A0A140VKF9 (Enoyl-CoA hydratase domain-containing protein 3, mitochondrial) in Homo sapiens

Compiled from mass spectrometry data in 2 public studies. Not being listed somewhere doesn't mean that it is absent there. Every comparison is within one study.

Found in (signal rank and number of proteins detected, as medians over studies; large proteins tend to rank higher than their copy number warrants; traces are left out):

breast  no. 1700 of 7300 (1 study)
craniopharyngioma  no. 2400 of 5300 (1 study)

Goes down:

triple-negative breast tumor vs matched adjacent non-tumor tissue, in surgically resected breast tissue from patients with triple-negative breast cancer: 3.4-fold (n=9)